**Exocyst complex component 7 (Exoc7), Rattus norvegicus**

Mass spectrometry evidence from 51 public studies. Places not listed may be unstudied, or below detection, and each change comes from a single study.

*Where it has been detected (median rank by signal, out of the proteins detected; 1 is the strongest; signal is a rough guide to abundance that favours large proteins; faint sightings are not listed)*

* lateral septum [#480 of 3800 (1 study)]
* nucleus accumbens [#800 of 5900 (2 studies, 730 to 880)]
* neurointermediate lobe of pituitary [#980 of 7400 (2 studies, 920 to 1000)]
* frontal cortex [#1200 of 5800 (2 studies, 740 to 1600)]
* medial prefrontal cortex [#1100 of 4500 (1 study)]
* kidney tubules [#1400 of 5900 (1 study)]
* INS-1 832/13 cells [#1000 of 3200 (1 study)]
* PC12 cells [#880 of 1900 (1 study)]
* medial amygdala [#1400 of 4500 (1 study)]
* cerebellar white matter [#1500 of 4900 (1 study)]
* NR8383 cells [#1700 of 6000 (1 study)]
* glomerulus [#1800 of 6200 (1 study)]
* cerebellum molecular layer [#1600 of 5100 (1 study)]
* prostate [#1400 of 3900 (1 study)]
* hippocampus [#1600 of 4600 (8 studies, middle half 1500 to 1800)]
* spinal cord [#1800 of 5500 (4 studies, 790 to 2100)]
* cortical neurons [#1700 of 4700 (1 study)]
* kidney [#2000 of 6200 (4 studies, 1500 to 3400)]
* INS-1 cells [#1900 of 5000 (1 study)]
* lung [#1900 of 5100 (3 studies, 1700 to 3400)]
* Sertoli cells [#1900 of 4400 (1 study)]
* brain [#1700 of 3300 (6 studies, 900 to 2900)]
* primitive heart tube [#2800 of 7100 (1 study)]
* cultured neuronal cells [#2600 of 6300 (1 study)]
* spermatids [#2200 of 4200 (1 study)]
* spleen [#1700 of 2600 (1 study)]
* neocortex [#2000 of 3300 (1 study)]
* cerebral cortex [#2200 of 3900 (1 study)]
* heart primordium [#2900 of 7200 (1 study)]
* spermatocytes [#2300 of 4300 (1 study)]
* trigeminal ganglion [#2400 of 4800 (1 study)]
* heart [#2900 of 6500 (2 studies, 2100 to 3600)]
* INS-1E cells [#3600 of 10000 (1 study)]
* cardiomyocytes [#2600 of 4800 (2 studies, 2500 to 2800)]
* right atrium [#3000 of 5700 (1 study)]
* left atrium [#3000 of 5600 (1 study)]
* RCS cells [#2300 of 3400 (1 study)]
* left ventricle [#2900 of 5400 (1 study)]
* right ventricle [#3000 of 5300 (1 study)]
* R28 cells [#2800 of 4200 (1 study)]
* testis [#2900 of 4200 (2 studies, 1900 to 3800)]
* bone marrow mesenchymal stromal cells [#4400 of 7300 (1 study)]

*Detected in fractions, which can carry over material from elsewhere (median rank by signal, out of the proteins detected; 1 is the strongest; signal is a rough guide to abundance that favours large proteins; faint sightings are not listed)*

* frontal cortex, synaptosomes [#680 of 6700 (1 study)]
* brain, synaptic vesicles [#770 of 3200 (1 study)]
* INS-1E cells, cytoplasm [#1700 of 6800 (1 study)]

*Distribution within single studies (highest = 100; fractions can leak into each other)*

* fractions of INS-1E cells: cytoplasm 100, whole 31, membranes 13, nucleus 7

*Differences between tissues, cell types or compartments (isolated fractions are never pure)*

* cytoplasm vs total lysate — Rattus norvegicus INS-1E cells — 2.3-fold higher (n=3)
* membrane fraction vs total lysate — Rattus norvegicus INS-1E cells — 2.8-fold lower (n=3)
* nucleus vs total lysate — Rattus norvegicus INS-1E cells — 4.4-fold lower (n=3)
* liver vs brain — Rattus norvegicus — 4.2-fold lower (n=8, technical repeats)

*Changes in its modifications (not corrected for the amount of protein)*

* S250 phosphorylation (O54922): DNP vs untreated — differentiated rat L6 myotubes — 2.3-fold lower (n=4)
* S250 phosphorylation (O54922): aripiprazole vs untreated — differentiated rat L6 myotubes — 2-fold lower (n=4)